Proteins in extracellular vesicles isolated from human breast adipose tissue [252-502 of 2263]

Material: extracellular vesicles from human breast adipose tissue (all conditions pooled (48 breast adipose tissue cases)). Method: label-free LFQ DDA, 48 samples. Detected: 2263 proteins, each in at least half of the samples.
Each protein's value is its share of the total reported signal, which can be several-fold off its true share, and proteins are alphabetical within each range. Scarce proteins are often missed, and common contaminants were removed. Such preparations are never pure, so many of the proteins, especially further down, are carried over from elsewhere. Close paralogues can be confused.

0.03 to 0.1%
ACADVL [P49748]: usual location: mitochondrion
ACSS2 [Q9NR19]: usual location: cytoplasm and cytosol
ACTR2 [P61160]: usual location: cytoplasm and cytoskeleton
ADK [P55263]: usual location: nucleus and cytoplasm
AHCYL1 [O43865]: usual location: endoplasmic reticulum and cytoplasm
AKR7A2 [O43488]: usual location: mitochondrion and Golgi
ALDH2 [P05091]: usual location: mitochondrion
ANXA11 [P50995]: usual location: cytoplasm and melanosome
APOA4 [P06727]: usual location: secreted
ARF1/ARF3 [P84077]: usual location: Golgi and synapse
ASPH [Q12797]: usual location: endoplasmic reticulum and sarcoplasmic reticulum membrane
ATL3 [Q6DD88]: usual location: endoplasmic reticulum
ATP2B4 [P23634]: usual location: cell membrane and cell projection
ATP5F1A [P25705]: usual location: mitochondrion and cell membrane
C1R [P00736]: usual location: secreted and cell surface
C1S [P09871]: usual location: secreted and cell surface
CALR [P27797]: usual location: endoplasmic reticulum and cytoplasm
CANX [P27824]: usual location: endoplasmic reticulum and mitochondrion
CAP1 [Q01518]: usual location: cell membrane
CAT [P04040]: usual location: peroxisome
CAV2 [P51636]: usual location: nucleus and cytoplasm
CCT2 [P78371]: usual location: cytoplasm
CCT7 [Q99832]: usual location: cytoplasm
CCT8 [P50990]: usual location: cytoplasm and cytoskeleton
CLTA [P09496]: usual location: cytoplasmic vesicle membrane and membrane
COPB1 [P53618]: usual location: cytoplasm and Golgi
COPG1 [Q9Y678]: usual location: cytoplasm and Golgi
CS [O75390]: usual location: mitochondrion
CYB5A [P00167]: usual location: endoplasmic reticulum and microsome membrane
DCTN1 [Q14203]: usual location: cytoplasm and cytoskeleton
DNM2 [P50570]: usual location: cytoplasm and cytoskeleton
EHD4 [Q9H223]: usual location: early endosome membrane and recycling endosome membrane
EIF4A1 [P60842]: usual location: cytoplasm and perinuclear region
FBLN2 [P98095]: usual location: secreted and extracellular space
FERMT3 [Q86UX7]: usual location: cell projection and podosome
GANAB [Q14697]: usual location: endoplasmic reticulum and Golgi
GSTM1 [P09488]: usual location: cytoplasm
GSTP1 [P09211]: usual location: cytoplasm and mitochondrion
GYS1 [P13807]
H2AZ2/H2AZ1 [Q71UI9]: usual location: nucleus and chromosome
HSP90B1 [P14625]: usual location: endoplasmic reticulum and sarcoplasmic reticulum lumen
HSPA5 [P11021]: usual location: endoplasmic reticulum and melanosome
IGHV3-7/IGHV3-21/IGHV3-11 [P01780]: usual location: secreted and cell membrane
IGHV3OR16-9 [A0A0B4J2B5]
IGKV3-20 [P01619]: usual location: secreted and cell membrane
ITGB3 [P05106]: usual location: cell membrane and cell projection
MAP4 [P27816]: usual location: cytoplasm and cytoskeleton
MGLL [Q99685]: usual location: cytoplasm and cytosol
MPO [P05164]: usual location: lysosome
MSN [P26038]: usual location: cell membrane and cytoplasm
MYL6 [P60660]
NID2 [Q14112]: usual location: secreted and extracellular space
PCYOX1 [Q9UHG3]: usual location: lysosome
PDIA3 [P30101]: usual location: endoplasmic reticulum and melanosome
PLEC [Q15149]: usual location: cytoplasm and cytoskeleton
POSTN [Q15063]: usual location: Golgi and secreted
PPIB [P23284]: usual location: virion and endoplasmic reticulum
PPP1CA [P62136]: usual location: cytoplasm and nucleus
PRDX2 [P32119]: usual location: cytoplasm
PRELP [P51888]: usual location: secreted and extracellular space
PRXL2A [Q9BRX8]: usual location: cytoplasm and secreted
PSMC3 [P17980]: usual location: cytoplasm and nucleus
PSMC6 [P62333]: usual location: cytoplasm and nucleus
PSMD11 [O00231]: usual location: nucleus and cytoplasm
PSMD6 [Q15008]
RNH1 [P13489]: usual location: cytoplasm and nucleus
RPLP0/RPLP0P6 [P05388]: usual location: nucleus and cytoplasm
RPLP2 [P05387]
RPS2 [P15880]: usual location: cytoplasm and nucleus
RRAS2 [P62070]: usual location: cell membrane and Golgi
RTCB [Q9Y3I0]: usual location: nucleus and cytoplasm
S100A11 [P31949]: usual location: cytoplasm and nucleus
S100A4 [P26447]: usual location: secreted and nucleus
SARS1 [P49591]: usual location: cytoplasm and nucleus
SCRN2 [Q96FV2]
SELENBP1 [Q13228]: usual location: nucleus and cytoplasm
SERPINC1 [P01008]: usual location: secreted and extracellular space
SERPING1 [P05155]: usual location: secreted
SRI [P30626]: usual location: cytoplasm and sarcoplasmic reticulum membrane
TCP1 [P17987]: usual location: cytoplasm and cytosol
TYMP [P19971]
UGDH [O60701]
USP9X [Q93008]: usual location: cytoplasm and cytosol

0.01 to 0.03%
AARS1 [P49588]: usual location: cytoplasm and nucleus
ABI3BP [Q7Z7G0]: usual location: secreted
ACTN1 [P12814]: usual location: cytoplasm and cytoskeleton
ACTR3 [P61158]: usual location: cytoplasm and cytoskeleton
AHSG [P02765]: usual location: secreted
AIFM2 [Q9BRQ8]: usual location: lipid droplet and cell membrane
ALDH16A1 [Q8IZ83]
ALDH3A2 [P51648]: usual location: microsome membrane and endoplasmic reticulum
ALDH7A1 [P49419]: usual location: cytoplasm and cytosol
ALDOA [P04075]: usual location: cytoplasm and myofibril
ANKFY1 [Q9P2R3]: usual location: cytoplasm and endosome membrane
AP2A1 [O95782]: usual location: cell membrane and membrane
AP2B1 [P63010]: usual location: cell membrane and membrane
AP2M1 [Q96CW1]: usual location: cell membrane and membrane
APMAP [Q9HDC9]: usual location: membrane
ARHGAP1 [Q07960]: usual location: cytoplasm
ARL6IP5 [O75915]: usual location: endoplasmic reticulum and cell membrane
ASPN [Q9BXN1]: usual location: secreted and extracellular space
ATP1A1 [P05023]: usual location: cell membrane and basolateral cell membrane
ATP2A2 [P16615]: usual location: endoplasmic reticulum and sarcoplasmic reticulum membrane
ATP6V1A [P38606]: usual location: cytoplasm and cytosol
B2M [P61769]: usual location: secreted and cell surface
BASP1 [P80723]: usual location: cell membrane and cell projection
BDH2 [Q9BUT1]: usual location: cytoplasm
BGN [P21810]: usual location: secreted and extracellular space
BLVRA [P53004]: usual location: cytoplasm and cytosol
C6 [P13671]: usual location: secreted and target cell membrane
C7 [P10643]: usual location: secreted and target cell membrane
C8B [P07358]: usual location: secreted and target cell membrane
CAND1 [Q86VP6]: usual location: cytoplasm and nucleus
CAVIN3 [Q969G5]: usual location: cytoplasm and membrane
CCT4 [P50991]: usual location: cytoplasm and melanosome
CCT5 [P48643]: usual location: cytoplasm and cytoskeleton
CCT6A [P40227]: usual location: cytoplasm
CD163 [Q86VB7]: usual location: secreted and cell membrane
CD44 [P16070]: usual location: cell membrane and cell projection
CD9 [P21926]: usual location: cell membrane and membrane
CFB [P00751]: usual location: secreted and cell surface
CFH [P08603]: usual location: secreted
CFL1 [P23528]: usual location: nucleus and cytoplasm
COL15A1 [P39059]: usual location: secreted and extracellular space
CORO7 [P57737]: usual location: Golgi and cytoplasmic vesicle
CPNE3 [O75131]: usual location: nucleus and cytoplasm
CYFIP1 [Q7L576]: usual location: cytoplasm and perinuclear region
DCXR [Q7Z4W1]: usual location: membrane
DDAH2 [O95865]: usual location: cytoplasm and mitochondrion
DECR1 [Q16698]: usual location: mitochondrion
DEFA3/DEFA1 [P59666]: usual location: secreted
DNM1L [O00429]: usual location: cytoplasm and cytosol
DPP4 [P27487]: usual location: secreted and cell membrane
DPYSL3 [Q14195]: usual location: cytoplasm and cell projection
DSTN [P60981]
DYNC1I2 [Q13409]: usual location: cytoplasm and cytoskeleton
EIF2S3/EIF2S3B [P41091]: usual location: cytoplasm and cytosol
EIF3I [Q13347]: usual location: cytoplasm
EPB41L2 [O43491]: usual location: cytoplasm and cytoskeleton
ESYT1 [Q9BSJ8]: usual location: endoplasmic reticulum and cell membrane
FARSB [Q9NSD9]: usual location: cytoplasm
FERMT2 [Q96AC1]: usual location: cytoplasm and cell cortex
FLOT1 [O75955]: usual location: cell membrane and endosome
FLOT2 [Q14254]: usual location: cell membrane and membrane
FN3K [Q9H479]
FN3KRP [Q9HA64]
FOLR2 [P14207]: usual location: cell membrane and secreted
GCN1 [Q92616]: usual location: cytoplasm
GFPT1 [Q06210]
GFUS [Q13630]
GNAS [P63092]: usual location: cell membrane
GNG12 [Q9UBI6]: usual location: cell membrane
GRHPR [Q9UBQ7]
GSTM2 [P28161]: usual location: cytoplasm
GYPA [P02724]: usual location: cell membrane
HABP2 [Q14520]: usual location: secreted
HLA-A [P04439]: usual location: cell membrane and endoplasmic reticulum
HNRNPK [P61978]: usual location: cytoplasm and nucleus
HNRNPU [Q00839]: usual location: nucleus and chromosome
IARS1 [P41252]: usual location: cytoplasm and cytosol
IGHV3-30-5/IGHV3-30 [P0DP03]: usual location: secreted and cell membrane
IGHV3-74 [A0A0B4J1X5]: usual location: secreted and cell membrane
IGHV4-34/IGHV4-38-2/IGHV4-30-4/… [P06331]: usual location: secreted and cell membrane
IGKV3-15/IGKV3D-7 [P01624]: usual location: secreted and cell membrane
IQGAP1 [P46940]: usual location: cell membrane and nucleus
ITGAV [P06756]: usual location: cell membrane and cell junction
ITGB1 [P05556]: usual location: cell membrane and cell projection
ITIH2 [P19823]: usual location: secreted
KIF5B [P33176]: usual location: cytoplasm and cytoskeleton
KNG1 [P01042]: usual location: secreted and extracellular space
KPNB1 [Q14974]: usual location: cytoplasm and nucleus
LANCL1 [O43813]: usual location: cytoplasm and cell membrane
LAP3 [P28838]: usual location: cytoplasm
LDHA [P00338]: usual location: cytoplasm
LDHB [P07195]: usual location: cytoplasm and mitochondrion
LGALS3 [P17931]: usual location: cytoplasm and nucleus
LIMS1 [P48059]: usual location: cell junction and focal adhesion
LNPEP [Q9UIQ6]: usual location: cell membrane and secreted
MACROH2A1 [O75367]: usual location: nucleus and chromosome
MAOA [P21397]: usual location: mitochondrion
MARCKS [P29966]: usual location: cell membrane and cytoplasm
MCAM [P43121]: usual location: membrane
MYH10 [P35580]: usual location: cell projection and lamellipodium
MYH14 [Q7Z406]
NAGK [Q9UJ70]
NANS [Q9NR45]
NAPRT [Q6XQN6]: usual location: cytoplasm and cytosol
NARS1 [O43776]: usual location: cytoplasm
NEK9 [Q8TD19]: usual location: cytoplasm and nucleus
NIT1 [Q86X76]: usual location: mitochondrion and cytoplasm
NIT2 [Q9NQR4]: usual location: cytoplasm
NSF [P46459]: usual location: cytoplasm
NT5E [P21589]: usual location: cell membrane
PAFAH1B1 [P43034]: usual location: cytoplasm and cytoskeleton
PC [P11498]: usual location: mitochondrion
PCBP1 [Q15365]: usual location: nucleus and cytoplasm
PCK1 [P35558]: usual location: cytoplasm and cytosol
PCYT2 [Q99447]
PGD [P52209]: usual location: cytoplasm
PON1 [P27169]: usual location: secreted and extracellular space
POR [P16435]: usual location: endoplasmic reticulum
PRKACB [P22694]: usual location: cytoplasm and cell membrane
PRKAR2A [P13861]: usual location: cytoplasm and cell membrane
PRPS1 [P60891]
PSMC1 [P62191]: usual location: cytoplasm and nucleus
PSMC4 [P43686]: usual location: cytoplasm and nucleus
PSMD12 [O00232]
PSMD13 [Q9UNM6]
PSMD14 [O00487]
PTGFRN [Q9P2B2]: usual location: endoplasmic reticulum and Golgi
PURA [Q00577]: usual location: nucleus
RAB10 [P61026]: usual location: cytoplasmic vesicle membrane and Golgi
RAB1B [Q9H0U4]: usual location: cytoplasm and membrane
RARS1 [P54136]: usual location: cytoplasm and cytosol
RETSAT [Q6NUM9]: usual location: endoplasmic reticulum
RNF213 [Q63HN8]: usual location: cytoplasm and cytosol
RPL7A [P62424]: usual location: cytoplasm
RPN1 [P04843]: usual location: endoplasmic reticulum and melanosome
RPS8 [P62241]: usual location: cytoplasm and membrane
RPS9 [P46781]: usual location: cytoplasm and nucleus
RRAS [P10301]: usual location: cell membrane
RTN1 [Q16799]: usual location: endoplasmic reticulum and Golgi
SEPTIN7 [Q16181]: usual location: cytoplasm and chromosome
SERPINA3 [P01011]: usual location: secreted
SND1 [Q7KZF4]: usual location: cytoplasm and nucleus
SNTB2 [Q13425]: usual location: membrane and cytoplasmic vesicle
SNX6 [Q9UNH7]: usual location: early endosome and early endosome membrane
STAT1 [P42224]: usual location: cytoplasm and nucleus
STAT3 [P40763]: usual location: cytoplasm and nucleus
STRAP [Q9Y3F4]: usual location: cytoplasm and nucleus
TBCD [Q9BTW9]: usual location: cell junction and tight junction
TGFBI [Q15582]: usual location: secreted and extracellular space
THBS4 [P35443]: usual location: endoplasmic reticulum and sarcoplasmic reticulum
THY1 [P04216]: usual location: cell membrane
TMT1A [Q9H8H3]: usual location: lipid droplet and endoplasmic reticulum
TNPO1 [Q92973]: usual location: cytoplasm and nucleus
TPI1 [P60174]: usual location: cytoplasm
TPM3 [P06753]: usual location: cytoplasm and cytoskeleton
TPP2 [P29144]: usual location: cytoplasm and nucleus
TTLL12 [Q14166]: usual location: cytoplasm and midbody
TUBA1A/TUBA3E [Q71U36]: usual location: cytoplasm and cytoskeleton
UBR4 [Q5T4S7]: usual location: cytoplasm and cytoskeleton
UGP2 [Q16851]: usual location: cytoplasm
VPS29 [Q9UBQ0]: usual location: cytoplasm and membrane
XPO1 [O14980]: usual location: cytoplasm and nucleus
XPO7 [Q9UIA9]: usual location: cytoplasm and nucleus
XRCC5 [P13010]: usual location: nucleus and nucleolus
XRCC6 [P12956]: usual location: nucleus and chromosome
YES1 [P07947]: usual location: cell membrane and cytoplasm
YWHAG [P61981]: usual location: cytoplasm and cytosol
YWHAQ [P27348]: usual location: cytoplasm